vdac1 Non-selective voltage-gated ion channel VDAC1, Danio rerio

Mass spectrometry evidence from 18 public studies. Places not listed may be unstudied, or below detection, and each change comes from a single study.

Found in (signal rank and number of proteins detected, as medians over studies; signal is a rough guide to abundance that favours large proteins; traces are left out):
sperm	rank 45 of 4700 (1 study)
larva	rank 170 of 3700 (2 studies, 110 to 220)
atrium	rank 200 of 5300 (1 study)
testis	rank 99 of 1100 (1 study)
ventricle	rank 230 of 5000 (1 study)
eye	rank 140 of 1700 (2 studies, 130 to 140)
larval trunk	rank 320 of 5700 (1 study)
embryo	rank 280 of 2700 (2 studies, 220 to 340)
PAC2 cells	rank 480 of 6400 (1 study)
endothelial cells	rank 300 of 2000 (1 study)
telencephalon	rank 190 of 700 (1 study)
medulla oblongata	rank 180 of 580 (1 study)
tectum and habenula	rank 210 of 720 (1 study)
heart atrium	rank 250 of 830 (1 study)
heart	rank 300 of 1200 (1 study)
heart ventricle	rank 190 of 440 (1 study)
liver	rank 1200 of 5200 (1 study)

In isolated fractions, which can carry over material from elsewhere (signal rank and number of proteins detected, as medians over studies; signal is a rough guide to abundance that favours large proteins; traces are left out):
retina photoreceptors, outer segments	rank 51 of 1000 (1 study)
brain, myelin	rank 72 of 480 (1 study)
heart ventricle, decellularized extracellular matrix	rank 79 of 360 (1 study)

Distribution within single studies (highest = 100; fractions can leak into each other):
fractions of heart ventricle: decellularized extracellular matrix 100, half-decellularized extracellular matrix 51, whole 24

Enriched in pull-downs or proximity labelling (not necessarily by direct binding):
ventricles of adult zebrafish hearts | fully decellularized vs native whole ventricles | 3.7x (n=3)
ventricles of adult zebrafish hearts | half-decellularized vs native whole ventricles | 2.2x (n=3)